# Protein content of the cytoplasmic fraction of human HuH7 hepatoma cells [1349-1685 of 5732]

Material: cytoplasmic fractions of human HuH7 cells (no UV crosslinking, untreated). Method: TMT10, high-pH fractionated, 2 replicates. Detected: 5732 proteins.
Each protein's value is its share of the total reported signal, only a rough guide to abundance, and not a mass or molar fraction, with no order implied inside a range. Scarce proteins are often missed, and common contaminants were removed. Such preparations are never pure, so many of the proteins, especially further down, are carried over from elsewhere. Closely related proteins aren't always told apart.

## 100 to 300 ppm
* ABCB1 ATP-dependent translocase ABCB1
* ACSL1 Long-chain-fatty-acid--CoA ligase 1
* ACSS2 Acetyl-coenzyme A synthetase, cytoplasmic
* ACTR3 Actin-related protein 3
* ADD1 Alpha-adducin
* ADPRS ADP-ribosylhydrolase ARH3
* ADRM1 Proteasomal ubiquitin receptor ADRM1
* AFG2A ATPase family gene 2 protein homolog A
* AIMP2 Aminoacyl tRNA synthase complex-interacting multifunctional protein 2
* AKAP1 A-kinase anchor protein 1, mitochondrial
* AKR1B1 Aldo-keto reductase family 1 member B1
* ALDH1B1 Aldehyde dehydrogenase X, mitochondrial
* ALDH6A1 Methylmalonate-semialdehyde/malonate-semialdehyde dehydrogenase [acylating], mitochondrial
* ANAPC1 Anaphase-promoting complex subunit 1
* AP1B1 AP-1 complex subunit beta-1
* AP2B1 AP-2 complex subunit beta
* APEX1 DNA-(apurinic or apyrimidinic site) lyase
* ARAP1 Arf-GAP with Rho-GAP domain, ANK repeat and PH domain-containing protein 1
* ARF5 ADP-ribosylation factor 5
* ARFGEF1 Brefeldin A-inhibited guanine nucleotide-exchange protein 1
* ARHGEF11 Rho guanine nucleotide exchange factor 11
* ARIH1 E3 ubiquitin-protein ligase ARIH1
* ARMC6 Armadillo repeat-containing protein 6
* ARMH3 Armadillo-like helical domain-containing protein 3
* ARPC4 Actin-related protein 2/3 complex subunit 4
* ASGR2 Asialoglycoprotein receptor 2
* ASH2L Set1/Ash2 histone methyltransferase complex subunit ASH2
* ATAD3A ATPase family AAA domain-containing protein 3A
* ATL2 Atlastin-2
* ATP5PB ATP synthase peripheral stalk subunit b, mitochondrial
* ATP6V0A1 V-type proton ATPase 116 kDa subunit a 1
* ATP6V1H V-type proton ATPase subunit H
* ATRN Attractin
* ATXN10 Ataxin-10
* AUP1 Lipid droplet-regulating VLDL assembly factor AUP1
* B4GAT1 Beta-1,4-glucuronyltransferase 1
* BCAT1 Branched-chain-amino-acid aminotransferase, cytosolic
* BIRC6 Dual E2 ubiquitin-conjugating enzyme/E3 ubiquitin-protein ligase BIRC6
* BMP2K BMP-2-inducible protein kinase
* BRDT Bromodomain testis-specific protein
* C4B_2 Complement C4-B
* CCDC22 Coiled-coil domain-containing protein 22
* CCDC51 Mitochondrial potassium channel
* CCNB1 G2/mitotic-specific cyclin-B1
* CDC40 Pre-mRNA-processing factor 17
* CDH1 Cadherin-1
* CDK5 Cyclin-dependent kinase 5
* CELF1 CUGBP Elav-like family member 1
* CENPF Centromere protein F
* CHD1L Chromodomain-helicase-DNA-binding protein 1-like
* CHKA Choline kinase alpha
* CLPB Mitochondrial disaggregase
* CLSPN Claspin
* CMTR1 Cap-specific mRNA (nucleoside-2'-O-)-methyltransferase 1
* CNOT3 CCR4-NOT transcription complex subunit 3
* COG3 Conserved oligomeric Golgi complex subunit 3
* COG4 Conserved oligomeric Golgi complex subunit 4
* COLGALT1 Procollagen galactosyltransferase 1
* CPT1A Carnitine O-palmitoyltransferase 1, liver isoform
* CPT2 Carnitine O-palmitoyltransferase 2, mitochondrial
* CRNKL1 Crooked neck-like protein 1
* CSNK2A1 Casein kinase II subunit alpha
* CTNNAL1 Alpha-catulin
* CTPS2 CTP synthase 2
* CTR9 RNA polymerase-associated protein CTR9 homolog
* CTSA Lysosomal protective protein
* CUL4A Cullin-4A
* DARS2 Aspartate--tRNA ligase, mitochondrial
* DCXR L-xylulose reductase
* DDX17 Probable ATP-dependent RNA helicase DDX17
* DENND4A C-myc promoter-binding protein
* DLG1 Disks large homolog 1
* DLST Dihydrolipoyllysine-residue succinyltransferase component of 2-oxoglutarate dehydrogenase complex, mitochondrial
* DNAJB12 DnaJ (Hsp40) homolog, subfamily B, member 12, isoform CRA_c
* DNAJC21 DnaJ homolog subfamily C member 21
* DNAJC5 DnaJ homolog subfamily C member 5
* DNAJC9 DnaJ homolog subfamily C member 9
* DPH1 Diphthamide biosynthesis protein 1
* DPM1 Dolichol-phosphate mannosyltransferase subunit 1
* EFL1 Elongation factor-like GTPase 1
* EIF2B1 Translation initiation factor eIF2B subunit alpha
* EIF3J Eukaryotic translation initiation factor 3 subunit J
* EIF4A2 Eukaryotic initiation factor 4A-II
* EIF4ENIF1 Eukaryotic translation initiation factor 4E transporter
* ENO3 Beta-enolase
* EPB41L5 Band 4.1-like protein 5
* EPHX1 Epoxide hydrolase 1
* EPS15L1 Epidermal growth factor receptor substrate 15-like 1
* EPS8 Epidermal growth factor receptor kinase substrate 8
* ERCC6L DNA excision repair protein ERCC-6-like
* ERMP1 Endoplasmic reticulum metallopeptidase 1
* EXOC3 Exocyst complex component 3
* EXOC8 Exocyst complex component 8
* EXOSC9 Exosome complex component RRP45
* F11R Junctional adhesion molecule A
* FAM114A2 Protein FAM114A2
* FAM83G Protein FAM83G
* FGD4 FYVE, RhoGEF and PH domain-containing protein 4
* FGFR4 Fibroblast growth factor receptor 4
* FKBP15 FK506-binding protein 15
* FKBP9 Peptidyl-prolyl cis-trans isomerase FKBP9
* FLOT1 Flotillin-1
* FNBP1 FNBP1 protein
* FNBP1L Formin-binding protein 1-like
* FOXRED1 FAD-dependent oxidoreductase domain-containing protein 1
* FRAS1 Extracellular matrix organizing protein FRAS1
* FTSJ3 pre-rRNA 2'-O-ribose RNA methyltransferase FTSJ3
* FYCO1 FYVE and coiled-coil domain-containing protein 1
* GALK1 Galactokinase
* GALNT1 Polypeptide N-acetylgalactosaminyltransferase 1
* GCFC2 Intron Large complex component GCFC2
* GDI1 Rab GDP dissociation inhibitor alpha
* GGA1 ADP-ribosylation factor-binding protein GGA1
* GGCT Gamma-glutamylcyclotransferase
* GGCX Vitamin K-dependent gamma-carboxylase
* GNS N-acetylglucosamine-6-sulfatase
* GOPC Golgi-associated PDZ and coiled-coil motif-containing protein
* GPAA1 GPI-anchor transamidase component GPAA1
* GPCPD1 Glycerophosphocholine phosphodiesterase GPCPD1
* GRK2 Beta-adrenergic receptor kinase 1
* GTF2E2 Transcription initiation factor IIE subunit beta
* GTPBP4 GTP-binding protein 4
* GUSB Beta-glucuronidase
* GYG1 Glycogenin-1
* HACD3 Very-long-chain (3R)-3-hydroxyacyl-CoA dehydratase 3
* HACL1 2-hydroxyacyl-CoA lyase 1
* HARS2 Histidine--tRNA ligase, mitochondrial
* HDAC2 Histone deacetylase 2
* HEATR5B HEAT repeat-containing protein 5B
* HEXA Beta-hexosaminidase
* HEXIM1 Protein HEXIM1
* HNRNPA3 Heterogeneous nuclear ribonucleoprotein A3
* HNRNPAB Heterogeneous nuclear ribonucleoprotein A/B
* HNRNPH1 Heterogeneous nuclear ribonucleoprotein H
* HOOK3 Protein Hook homolog 3
* HSD17B10 3-hydroxyacyl-CoA dehydrogenase type-2
* ILK Integrin-linked protein kinase
* IMPDH1 Inosine-5'-monophosphate dehydrogenase
* IREB2 Iron-responsive element-binding protein 2
* JAK1 Tyrosine-protein kinase JAK1
* KCTD3 BTB/POZ domain-containing protein KCTD3
* KDM1A Lysine-specific histone demethylase 1A
* KIAA0319L Dyslexia-associated protein KIAA0319-like protein
* KIF14 Kinesin-like protein KIF14
* KIF1B Kinesin-like protein KIF1B
* KIF23 Kinesin-like protein
* LACTB Serine beta-lactamase-like protein LACTB, mitochondrial
* LAMP1 Lysosome-associated membrane glycoprotein 1
* LAMP2 Lysosome-associated membrane glycoprotein 2
* LEO1 RNA polymerase-associated protein LEO1
* LMNB2 Lamin B2, isoform CRA_a
* LMO7 LIM domain only protein 7
* LSM14A Protein LSM14 homolog A
* LSS Lanosterol synthase
* LUZP1 Leucine zipper protein 1
* MAD2L1 Mitotic spindle assembly checkpoint protein MAD2A
* MADD MAP kinase-activating death domain protein
* MANF Mesencephalic astrocyte-derived neurotrophic factor
* MAP1A Microtubule-associated protein 1A
* MAP2K1 Dual specificity mitogen-activated protein kinase kinase 1
* MAPK1 Mitogen-activated protein kinase 1
* MATR3 Matrin-3
* MCMBP Mini-chromosome maintenance complex-binding protein
* MED4 Mediator of RNA polymerase II transcription subunit 4
* MRPL11 Large ribosomal subunit protein uL11m
* MRPL3 39S ribosomal protein L3, mitochondrial
* MTHFD2 Bifunctional methylenetetrahydrofolate dehydrogenase/cyclohydrolase, mitochondrial
* MVD Diphosphomevalonate decarboxylase
* MYCBP2 E3 ubiquitin-protein ligase MYCBP2
* MYDGF Myeloid-derived growth factor
* MYL6 Myosin light polypeptide 6
* MYO1C Unconventional myosin-Ic
* NAE1 NEDD8-activating enzyme E1 regulatory subunit
* NAPG Gamma-soluble NSF attachment protein
* NCAPH Condensin complex subunit 2
* NCLN BOS complex subunit NCLN
* NCOR1 Nuclear receptor corepressor 1
* NDUFS2 NADH dehydrogenase [ubiquinone] iron-sulfur protein 2, mitochondrial
* NEDD4L E3 ubiquitin-protein ligase NEDD4-like
* NFKB1 Nuclear factor NF-kappa-B p105 subunit
* NFKB2 Nuclear factor NF-kappa-B p100 subunit
* NIT2 Omega-amidase NIT2
* NLE1 Notchless protein homolog 1
* NT5C2 Cytosolic purine 5'-nucleotidase
* NUBPL Iron-sulfur cluster transfer protein NUBPL
* NUDT5 ADP-sugar pyrophosphatase
* NXF1 Nuclear RNA export factor 1
* OAT Ornithine aminotransferase, mitochondrial
* OGFOD1 Prolyl 3-hydroxylase OGFOD1
* OXA1L Mitochondrial inner membrane protein OXA1L
* P0DN76 Splicing factor U2AF 35 kDa subunit-like protein
* P0DN79 Cystathionine beta-synthase-like protein
* P4HA2 Prolyl 4-hydroxylase subunit alpha-2
* PAIP1 Polyadenylate-binding protein-interacting protein 1
* PAPSS1 Bifunctional 3'-phosphoadenosine 5'-phosphosulfate synthase 1
* PATL1 Protein PAT1 homolog 1
* PCBP2 Poly(rC)-binding protein 2
* PCCA Propionyl-CoA carboxylase alpha chain, mitochondrial
* PDLIM1 PDZ and LIM domain protein 1
* PDLIM7 PDZ and LIM domain protein 7
* PEBP1 Phosphatidylethanolamine-binding protein 1
* PES1 Pescadillo homolog
* PEX19 Peroxisomal biogenesis factor 19
* PGAM5 Serine/threonine-protein phosphatase PGAM5, mitochondrial
* PGP Glycerol-3-phosphate phosphatase
* PICALM Phosphatidylinositol-binding clathrin assembly protein
* PIGT GPI-anchor transamidase component PIGT
* PIP4K2C Phosphatidylinositol 5-phosphate 4-kinase type-2 gamma
* PIR Pirin
* PITPNA Phosphatidylinositol transfer protein alpha isoform
* PLOD2 Procollagen-lysine,2-oxoglutarate 5-dioxygenase 2
* PLOD3 Multifunctional procollagen lysine hydroxylase and glycosyltransferase LH3
* PMM2 Phosphomannomutase 2
* PNP Purine nucleoside phosphorylase
* POLR3B DNA-directed RNA polymerase III subunit RPC2
* POP1 Ribonucleases P/MRP protein subunit POP1
* PPA2 Inorganic pyrophosphatase 2, mitochondrial
* PPL Periplakin
* PPP1R7 Protein phosphatase 1 regulatory subunit 7
* PPP4R1 Serine/threonine-protein phosphatase 4 regulatory subunit 1
* PPP4R2 Serine/threonine-protein phosphatase 4 regulatory subunit 2
* PPWD1 Peptidylprolyl isomerase domain and WD repeat-containing protein 1
* PRDX4 Peroxiredoxin-4
* PRIM1 DNA primase small subunit
* PRKAR1A cAMP-dependent protein kinase type I-alpha regulatory subunit
* PRNP Major prion protein
* PRPF3 U4/U6 small nuclear ribonucleoprotein Prp3
* PSMB6 Proteasome subunit beta type-6
* PSMD8 26S proteasome non-ATPase regulatory subunit 8
* PSME1 Proteasome activator complex subunit 1
* PSPC1 Paraspeckle component 1
* PSPH Phosphoserine phosphatase
* PTGES3L-AARSD1 Protein PTGES3L-AARSD1
* PTGR2 Prostaglandin reductase 2
* PUM1 Pumilio homolog 1
* PVR Poliovirus receptor
* RAB34 Ras-related protein Rab-34
* RAB35 Ras-related protein Rab-35
* RABEP1 Rab GTPase-binding effector protein 1
* RABL6 Rab-like protein 6
* RALY RNA-binding protein Raly
* RAP1GDS1 Rap1 GTPase-GDP dissociation stimulator 1
* RARS2 Probable arginine--tRNA ligase, mitochondrial
* RBM10 RNA-binding protein 10
* REEP5 Receptor expression-enhancing protein 5
* RELCH RAB11-binding protein RELCH
* RHEB GTP-binding protein Rheb
* RICTOR Rapamycin-insensitive companion of mTOR
* RIPOR1 Rho family-interacting cell polarization regulator 1
* ROBO1 Roundabout homolog 1
* RPL11 Large ribosomal subunit protein uL5
* RPL22 Large ribosomal subunit protein eL22
* RPL23 Large ribosomal subunit protein uL14
* RPL26 Large ribosomal subunit protein uL24
* RPL37 Large ribosomal subunit protein eL37
* RPS13 Small ribosomal subunit protein uS15
* RPS17 40S ribosomal protein S17
* RPS25 Small ribosomal subunit protein eS25
* RPSA 40S ribosomal protein SA
* RRP9 U3 small nucleolar RNA-interacting protein 2
* RTN4 Reticulon-4
* RUFY1 RUN and FYVE domain-containing protein 1
* SARDH Sarcosine dehydrogenase, mitochondrial
* SCAF8 SR-related and CTD-associated factor 8
* SCYL2 SCY1-like protein 2
* SDAD1 Protein SDA1 homolog
* SDC1 Syndecan-1
* SEC13 Protein SEC13 homolog
* SEC61B Protein transport protein Sec61 subunit beta
* SEH1L Nucleoporin SEH1
* SEL1L3 Protein sel-1 homolog 3
* SERPINB9 Serpin B9
* SETD3 Actin-histidine N-methyltransferase
* SFXN1 Sideroflexin-1
* SH2D4A SH2 domain-containing protein 4A
* SLC25A20 Mitochondrial carnitine/acylcarnitine carrier protein
* SLC25A5 ADP/ATP translocase 2
* SLC7A2 Cationic amino acid transporter 2
* SMG1 Serine/threonine-protein kinase SMG1
* SMG8 Nonsense-mediated mRNA decay factor SMG8
* SNAP23 Synaptosomal-associated protein 23
* SNTB1 Beta-1-syntrophin
* SNX6 Sorting nexin 6, isoform CRA_b
* SNX7 Sorting nexin-7
* SOD1 Superoxide dismutase [Cu-Zn]
* SON Protein SON
* SORT1 Sortilin
* SPCS2 Signal peptidase complex subunit 2
* SPECC1L Cytospin-A
* SRPK1 SRSF protein kinase 1
* SRPK2 SRSF protein kinase 2
* SRSF3 Serine/arginine-rich splicing factor 3
* SSR4 Translocon-associated protein subunit delta
* ST6GAL1 Beta-galactoside alpha-2,6-sialyltransferase 1
* STX18 Syntaxin-18
* STXBP4 Syntaxin-binding protein 4
* SURF4 Surfeit locus protein 4
* SWAP70 Switch-associated protein 70
* TAB1 TGF-beta-activated kinase 1 and MAP3K7-binding protein 1
* TAGLN Transgelin
* TBCA Tubulin-specific chaperone A
* TBL2 Transducin beta-like protein 2
* TCEA1 Transcription elongation factor A protein 1
* TGOLN2 Trans-Golgi network integral membrane protein 2
* THOC3 THO complex subunit 3
* THUMPD1 THUMP domain-containing protein 1
* TIMM50 Mitochondrial import inner membrane translocase subunit TIM50
* TIPRL TIP41-like protein
* TM9SF3 Transmembrane 9 superfamily member 3
* TMED7 Transmembrane emp24 domain-containing protein 7
* TMEM214 Transmembrane protein 214
* TMOD3 Tropomodulin-3
* TMTC3 Protein O-mannosyl-transferase TMTC3
* TOMM34 Mitochondrial import receptor subunit TOM34
* TRNT1 CCA tRNA nucleotidyltransferase 1, mitochondrial
* TSNAX Translin-associated protein X
* TSPAN6 Tetraspanin-6
* TTI1 TELO2-interacting protein 1 homolog
* TTK Dual specificity protein kinase TTK
* TUBB6 Tubulin beta-6 chain
* TXN Thioredoxin
* UBAP2 Ubiquitin-associated protein 2
* UBE2Q1 Ubiquitin-conjugating enzyme E2 Q1
* UFD1L Ubiquitin fusion degradation protein 1 homolog
* USP10 Ubiquitin carboxyl-terminal hydrolase 10
* USP22 Ubiquitin carboxyl-terminal hydrolase 22
* UTP20 Small subunit processome component 20 homolog
* VPS18 Vacuolar protein sorting-associated protein 18 homolog
* VPS26A Vacuolar protein sorting-associated protein 26A
* WDR11 WD repeat-containing protein 11
* WDR12 Ribosome biogenesis protein WDR12
* WDR44 WD repeat-containing protein 44
* XYLB Xylulose kinase
* YBX3 Y-box-binding protein 3
* YME1L1 ATP-dependent zinc metalloprotease YME1L1
* YTHDC2 3'-5' RNA helicase YTHDC2
* ZMPSTE24 CAAX prenyl protease 1 homolog